Title: Effect of lorlatinib on ALKAL2-stimulated human NB1 neuroblastoma cells at 24 h (rows 1–451 of 903)

Lorlatinib is a tyrosine kinase inhibitor that blocks ALK. Human NB1 neuroblastoma cells received recombinant ALKAL2 for 24 hours, either alone or together with lorlatinib. NB1 cells have ALK activity even without added ligand, so lorlatinib can both cancel the ligand response and reduce basal signalling.

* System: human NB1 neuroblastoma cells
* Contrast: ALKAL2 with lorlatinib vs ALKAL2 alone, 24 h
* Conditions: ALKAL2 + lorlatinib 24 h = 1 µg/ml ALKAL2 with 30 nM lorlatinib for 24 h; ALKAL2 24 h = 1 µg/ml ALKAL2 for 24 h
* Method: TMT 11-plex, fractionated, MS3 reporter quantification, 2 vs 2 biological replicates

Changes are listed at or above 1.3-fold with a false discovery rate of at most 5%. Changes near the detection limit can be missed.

Of 6661 proteins tested, 368 were higher and 535 lower in “ALKAL2 + lorlatinib 24 h” than in “ALKAL2 24 h”.

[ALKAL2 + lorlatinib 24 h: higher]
symbol,fold change,same direction in
PDCD4,3.8-fold,2/2
PHOX2B,3.7-fold,2/2
THBS4,3.5-fold,2/2
STK26,2.9-fold,2/2
KIF3C,2.9-fold,2/2
CDKN1B,2.5-fold,2/2
EPHB2,2.4-fold,2/2
SESN3,2.3-fold,2/2
PDK2,2.2-fold,2/2
ISLR,2.1-fold,2/2
UNC5A,2.1-fold,2/2
BBC3,2.1-fold,2/2
DAP,2-fold,2/2
PLEKHA6,2-fold,2/2
EEF2K,1.9-fold,2/2
ARHGEF28,1.9-fold,2/2
CUX2,1.9-fold,2/2
SCRT1,1.9-fold,2/2
PLAT,1.9-fold,2/2
SMAD9,1.9-fold,2/2
SMAD3,1.9-fold,2/2
MMP15,1.8-fold,2/2
TRIM67,1.8-fold,2/2
IGFBP4,1.8-fold,2/2
CNTN1,1.8-fold,2/2
H1-10,1.8-fold,2/2
CA14,1.8-fold,2/2
ALKAL2,1.8-fold,2/2
SLC8A3,1.8-fold,2/2
CHGB,1.8-fold,2/2
GFRA2,1.8-fold,2/2
FUCA1,1.7-fold,2/2
KLF13,1.7-fold,2/2
MAN1C1,1.7-fold,2/2
SCN3B,1.7-fold,2/2
PLCB4,1.7-fold,2/2
COQ8A,1.7-fold,2/2
C11orf96,1.7-fold,2/2
SULF2,1.7-fold,2/2
WDR46,1.7-fold,2/2
NPC2,1.7-fold,2/2
FOXO3,1.7-fold,2/2
PKP4,1.7-fold,2/2
HGSNAT,1.7-fold,2/2
ZNF445,1.7-fold,2/2
CDKN1C,1.7-fold,2/2
COQ5,1.7-fold,2/2
CNTFR,1.7-fold,2/2
PHYH,1.7-fold,2/2
DLX5,1.7-fold,2/2
FMN1,1.7-fold,2/2
STEAP3,1.7-fold,2/2
CPE,1.7-fold,2/2
BRD9,1.7-fold,2/2
CEP68,1.7-fold,2/2
GM2A,1.7-fold,2/2
AMZ2,1.6-fold,2/2
FN1,1.6-fold,2/2
PCSK1N,1.6-fold,2/2
OARD1,1.6-fold,2/2
COQ7,1.6-fold,2/2
UTP6,1.6-fold,2/2
CLU,1.6-fold,2/2
SURF6,1.6-fold,2/2
RBM20,1.6-fold,2/2
PDZRN3,1.6-fold,2/2
RUSC2,1.6-fold,2/2
DNASE2,1.6-fold,2/2
HOXD11,1.6-fold,2/2
MINDY1,1.6-fold,2/2
ZSCAN18,1.6-fold,2/2
RCL1,1.6-fold,2/2
FAM210B,1.6-fold,2/2
ACAD10,1.6-fold,2/2
APOE,1.6-fold,2/2
PSAP,1.6-fold,2/2
RICTOR,1.6-fold,2/2
CTNND2,1.6-fold,2/2
GTPBP6,1.6-fold,2/2
KAT6B,1.6-fold,2/2
DPH1,1.6-fold,2/2
TMCC2,1.6-fold,2/2
EBF3,1.5-fold,2/2
COQ3,1.5-fold,2/2
GPC1,1.5-fold,2/2
NFIX,1.5-fold,2/2
TENM4,1.5-fold,2/2
DDX24,1.5-fold,2/2
CACNA2D1,1.5-fold,2/2
APBA2,1.5-fold,2/2
FBXL16,1.5-fold,2/2
CCDC59,1.5-fold,2/2
NAAA,1.5-fold,2/2
RPF1,1.5-fold,2/2
DDX49,1.5-fold,2/2
MBNL2,1.5-fold,2/2
UTP11,1.5-fold,2/2
CTSB,1.5-fold,2/2
CPVL,1.5-fold,2/2
DDX52,1.5-fold,2/2
FAM117B,1.5-fold,2/2
OGDHL,1.5-fold,2/2
CD81,1.5-fold,2/2
EPB41L4A,1.5-fold,2/2
ATP5IF1,1.5-fold,2/2
FECH,1.5-fold,2/2
SEMA5A,1.5-fold,2/2
GLCCI1,1.5-fold,2/2
KCNQ2,1.5-fold,2/2
CTSD,1.5-fold,2/2
CHGA,1.5-fold,2/2
ABAT,1.5-fold,2/2
HMGCL,1.5-fold,2/2
ASAH1,1.5-fold,2/2
STAT2,1.5-fold,2/2
FMN2,1.5-fold,2/2
DPP7,1.5-fold,2/2
UTP14A,1.5-fold,2/2
ALDH5A1,1.5-fold,2/2
REEP6,1.5-fold,2/2
PDCD11,1.5-fold,2/2
GAB1,1.5-fold,2/2
GRN,1.5-fold,2/2
GSN,1.5-fold,2/2
ISCU,1.5-fold,2/2
MELTF,1.5-fold,2/2
PTPRS,1.5-fold,2/2
DTX3,1.5-fold,2/2
LIFR,1.5-fold,2/2
AK3,1.5-fold,2/2
AK5,1.5-fold,2/2
TPP1,1.5-fold,2/2
RBKS,1.5-fold,2/2
BMS1,1.5-fold,2/2
NAGLU,1.5-fold,2/2
GPX1,1.5-fold,2/2
NUDT16L1,1.5-fold,2/2
DCAF13,1.5-fold,2/2
PXMP4,1.5-fold,2/2
SRFBP1,1.4-fold,2/2
HEG1,1.4-fold,2/2
GNAO1,1.4-fold,2/2
TBX2,1.4-fold,2/2
UNC5C,1.4-fold,2/2
FZD2,1.4-fold,2/2
VGLL4,1.4-fold,2/2
RASA4,1.4-fold,2/2
NFS1,1.4-fold,2/2
PLA2G6,1.4-fold,2/2
ATP2B2,1.4-fold,2/2
CDK6,1.4-fold,2/2
TMOD1,1.4-fold,2/2
FBLL1,1.4-fold,2/2
ITGB5,1.4-fold,2/2
ITGA8,1.4-fold,2/2
LMBRD1,1.4-fold,2/2
SOD2,1.4-fold,2/2
HEBP1,1.4-fold,2/2
CTSA,1.4-fold,2/2
UBTF,1.4-fold,2/2
TIMP2,1.4-fold,2/2
RBM28,1.4-fold,2/2
SORL1,1.4-fold,2/2
CRTAC1,1.4-fold,2/2
UBXN6,1.4-fold,2/2
TBX5,1.4-fold,2/2
NEIL2,1.4-fold,2/2
RIDA,1.4-fold,2/2
RSL1D1,1.4-fold,2/2
KIF26B,1.4-fold,2/2
ACADSB,1.4-fold,2/2
FAM107B,1.4-fold,2/2
GRIK3,1.4-fold,2/2
CCDC127,1.4-fold,2/2
MGMT,1.4-fold,2/2
TSPAN3,1.4-fold,2/2
H2AC4,1.4-fold,2/2
CACNA2D2,1.4-fold,2/2
TBX3,1.4-fold,2/2
POLB,1.4-fold,2/2
FAXC,1.4-fold,2/2
EML2,1.4-fold,2/2
METAP1D,1.4-fold,2/2
GFM2,1.4-fold,2/2
ALDH2,1.4-fold,2/2
TSPAN15,1.4-fold,2/2
C11orf68,1.4-fold,2/2
SURF1,1.4-fold,2/2
ALDH4A1,1.4-fold,2/2
TTYH2,1.4-fold,2/2
BDH1,1.4-fold,2/2
FAM167A,1.4-fold,2/2
BCKDHA,1.4-fold,2/2
GPX4,1.4-fold,2/2
NADK2,1.4-fold,2/2
LACTB,1.4-fold,2/2
HIBADH,1.4-fold,2/2
GRIP2,1.4-fold,2/2
ZNF512,1.4-fold,2/2
OXSM,1.4-fold,2/2
SLC25A20,1.4-fold,2/2
NOL7,1.4-fold,2/2
NIPSNAP3A,1.4-fold,2/2
CNNM1,1.4-fold,2/2
KCTD12,1.4-fold,2/2
GATD3,1.4-fold,2/2
ELOA,1.4-fold,2/2
SCP2,1.4-fold,2/2
SYN2,1.4-fold,2/2
BTN3A3,1.4-fold,2/2
DIRAS1,1.4-fold,2/2
KIAA1549,1.4-fold,2/2
RBL2,1.4-fold,2/2
CPEB3,1.4-fold,2/2
UBE2V2,1.4-fold,2/2
COA5,1.4-fold,2/2
SNCB,1.4-fold,2/2
NME3,1.4-fold,2/2
OSBPL1A,1.4-fold,2/2
TIMM10B,1.4-fold,2/2
ACSS1,1.4-fold,2/2
SESN1,1.4-fold,2/2
RMDN2,1.4-fold,2/2
MAP2K6,1.4-fold,2/2
ZNF579,1.4-fold,2/2

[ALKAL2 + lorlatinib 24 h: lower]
gene name,fold change,same direction in
VIP,11-fold,2/2
TNC,6.1-fold,2/2
LMCD1,3.8-fold,2/2
JUNB,3.3-fold,2/2
VGF,3.2-fold,2/2
FOSL2,3.2-fold,2/2
TK1,3.1-fold,2/2
ECM1,3-fold,2/2
CLSPN,2.9-fold,2/2
RAD18,2.9-fold,2/2
RRM2,2.8-fold,2/2
ASNS,2.7-fold,2/2
IGFBP5,2.6-fold,2/2
SLC2A14,2.6-fold,2/2
HRH1,2.5-fold,2/2
GAP43,2.5-fold,2/2
LZTS1,2.5-fold,2/2
SPDL1,2.5-fold,2/2
NRIP1,2.5-fold,2/2
FADS2,2.5-fold,2/2
TPX2,2.4-fold,2/2
CCNB1,2.4-fold,2/2
MYBL2,2.4-fold,2/2
PRR11,2.4-fold,2/2
ZNF703,2.4-fold,2/2
CSRP2,2.4-fold,2/2
HELLS,2.4-fold,2/2
TYMS,2.4-fold,2/2
UHRF1,2.3-fold,2/2
KLF16,2.3-fold,2/2
KIF18B,2.3-fold,2/2
CD44,2.3-fold,2/2
DIAPH3,2.3-fold,2/2
GNG5,2.3-fold,2/2
STRIP2,2.2-fold,2/2
UBE2S,2.2-fold,2/2
GTSE1,2.2-fold,2/2
ANKRD52,2.2-fold,2/2
ST6GAL1,2.2-fold,2/2
SLBP,2.2-fold,2/2
OSBPL6,2.2-fold,2/2
ARHGAP11A,2.2-fold,2/2
CCNDBP1,2.2-fold,2/2
UBE2C,2.1-fold,2/2
TPGS1,2.1-fold,2/2
ATAD2,2.1-fold,2/2
WDR76,2.1-fold,2/2
ANXA1,2.1-fold,2/2
PIMREG,2.1-fold,2/2
WDR62,2.1-fold,2/2
SQSTM1,2.1-fold,2/2
SKA3,2.1-fold,2/2
KIF22,2.1-fold,2/2
ZWINT,2.1-fold,2/2
MEA1,2-fold,2/2
PRKAR1B,2-fold,2/2
LARP4,2-fold,2/2
SYNPO,2-fold,2/2
BUB1B,2-fold,2/2
SEMA3A,2-fold,2/2
SCRT2,2-fold,2/2
SPAG5,2-fold,2/2
GFPT1,2-fold,2/2
MRAS,1.9-fold,2/2
SIPA1L2,1.9-fold,2/2
KPNA2,1.9-fold,2/2
DUSP4,1.9-fold,2/2
MVP,1.9-fold,2/2
CDKN1A,1.9-fold,2/2
TRIM47,1.9-fold,2/2
CCNB2,1.9-fold,2/2
CSPG4,1.9-fold,2/2
BEGAIN,1.9-fold,2/2
DTL,1.9-fold,2/2
TIMELESS,1.9-fold,2/2
CASP8AP2,1.9-fold,2/2
TMEM51,1.9-fold,2/2
KIFC1,1.9-fold,2/2
BCL10,1.9-fold,2/2
MCM10,1.9-fold,2/2
KIF11,1.8-fold,2/2
HK2,1.8-fold,2/2
SCD,1.8-fold,2/2
TAGLN2,1.8-fold,2/2
C12orf57,1.8-fold,2/2
HMGCS1,1.8-fold,2/2
CIP2A,1.8-fold,2/2
ZYX,1.8-fold,2/2
TPT1,1.8-fold,2/2
SERPINB8,1.8-fold,2/2
CDCA5,1.8-fold,2/2
TACC3,1.8-fold,2/2
NCS1,1.8-fold,2/2
TCAF1,1.8-fold,2/2
PDLIM4,1.8-fold,2/2
PRNP,1.8-fold,2/2
DOHH,1.8-fold,2/2
UCK2,1.8-fold,2/2
CDK4,1.8-fold,2/2
CKAP2,1.8-fold,2/2
EIF5,1.7-fold,2/2
KIF2C,1.7-fold,2/2
CCNA2,1.7-fold,2/2
KRT19,1.7-fold,2/2
TMEM87B,1.7-fold,2/2
ASPHD1,1.7-fold,2/2
ASS1,1.7-fold,2/2
ITPR2,1.7-fold,2/2
ATAD5,1.7-fold,2/2
ZFAND5,1.7-fold,2/2
TJP2,1.7-fold,2/2
SLC20A1,1.7-fold,2/2
TPBGL,1.7-fold,2/2
MTHFD2,1.7-fold,2/2
SRRD,1.7-fold,2/2
RNF168,1.7-fold,2/2
NES,1.7-fold,2/2
PLK1,1.7-fold,2/2
PCSK1,1.7-fold,2/2
MGAT5,1.7-fold,2/2
DVL1,1.7-fold,2/2
ZFP36L2,1.7-fold,2/2
RNF181,1.7-fold,2/2
RAB3IL1,1.7-fold,2/2
SLC39A1,1.7-fold,2/2
LIMS1,1.7-fold,2/2
GPR158,1.7-fold,2/2
FNDC3B,1.7-fold,2/2
IGFBP2,1.7-fold,2/2
LUZP1,1.7-fold,2/2
PLSCR1,1.7-fold,2/2
LRRC8C,1.7-fold,2/2
FRMD4A,1.7-fold,2/2
KNSTRN,1.7-fold,2/2
BGN,1.6-fold,2/2
TET2,1.6-fold,2/2
SHB,1.6-fold,2/2
NOCT,1.6-fold,2/2
CHAF1B,1.6-fold,2/2
NRBP1,1.6-fold,2/2
CENPF,1.6-fold,2/2
SHCBP1,1.6-fold,2/2
NUFIP2,1.6-fold,2/2
KAT5,1.6-fold,2/2
GAL,1.6-fold,2/2
DNMT1,1.6-fold,2/2
PLXNA1,1.6-fold,2/2
COL6A2,1.6-fold,2/2
CENPU,1.6-fold,2/2
PRUNE2,1.6-fold,2/2
WDCP,1.6-fold,2/2
SLC35E1,1.6-fold,2/2
SKIL,1.6-fold,2/2
BCL7B,1.6-fold,2/2
NTRK1,1.6-fold,2/2
TMEM165,1.6-fold,2/2
PARP4,1.6-fold,2/2
NDEL1,1.6-fold,2/2
CDK2,1.6-fold,2/2
ERI1,1.6-fold,2/2
P4HA2,1.6-fold,2/2
DHFR,1.6-fold,2/2
GEM,1.6-fold,2/2
NAMPT,1.6-fold,2/2
CDCA2,1.6-fold,2/2
GRB10,1.6-fold,2/2
EDEM3,1.6-fold,2/2
DLGAP4,1.6-fold,2/2
DNA2,1.6-fold,2/2
DNAJC12,1.6-fold,2/2
FADS3,1.6-fold,2/2
ARHGAP31,1.6-fold,2/2
ZNF593,1.6-fold,2/2
FYN,1.6-fold,2/2
CHAF1A,1.6-fold,2/2
JUND,1.6-fold,2/2
DLGAP5,1.6-fold,2/2
GRAMD1B,1.6-fold,2/2
UBE2T,1.6-fold,2/2
RAB6B,1.6-fold,2/2
HAUS6,1.6-fold,2/2
SSH2,1.6-fold,2/2
CYP51A1,1.5-fold,2/2
TXLNA,1.5-fold,2/2
CASP3,1.5-fold,2/2
KIF15,1.5-fold,2/2
POLA1,1.5-fold,2/2
NCAPG2,1.5-fold,2/2
CEP55,1.5-fold,2/2
PCNA,1.5-fold,2/2
KIF1C,1.5-fold,2/2
NUDCD3,1.5-fold,2/2
SIPA1L3,1.5-fold,2/2
CKAP2L,1.5-fold,2/2
FEV,1.5-fold,2/2
RNF149,1.5-fold,2/2
RRN3,1.5-fold,2/2
DTX3L,1.5-fold,2/2
PPP1R18,1.5-fold,2/2
SYNJ2,1.5-fold,2/2
ZWILCH,1.5-fold,2/2
PMM1,1.5-fold,2/2
SPRY2,1.5-fold,2/2
B4GALT3,1.5-fold,2/2
IVNS1ABP,1.5-fold,2/2
SATB2,1.5-fold,2/2
ANLN,1.5-fold,2/2
AKAP11,1.5-fold,2/2
SLCO4A1,1.5-fold,2/2
OGT,1.5-fold,2/2
TFEB,1.5-fold,2/2
NUSAP1,1.5-fold,2/2
RNF25,1.5-fold,2/2
HOMER2,1.5-fold,2/2
MKLN1,1.5-fold,2/2
CORO2B,1.5-fold,2/2
PKMYT1,1.5-fold,2/2
ZPR1,1.5-fold,2/2
CDC34,1.5-fold,2/2
CDCA8,1.5-fold,2/2
SRPRA,1.5-fold,2/2
AURKB,1.5-fold,2/2
SPATS2,1.5-fold,2/2
CENPH,1.5-fold,2/2
FNBP1,1.5-fold,2/2
METTL2B,1.5-fold,2/2

The decreases include ALKAL2-induced proteins such as VIP, tenascin, VGF, JUNB and FOSL2. They also include many proliferation proteins (TK1, RRM2, TYMS, CCNB1, MYBL2, UHRF1), consistent with slowed cell cycling when ALK is inhibited. PDCD4, PHOX2B, CDKN1B and the pro-apoptotic BBC3 rise, and several of these are also higher in untreated cells than in ALKAL2-stimulated ones, so part of this comparison mirrors the ligand response in reverse.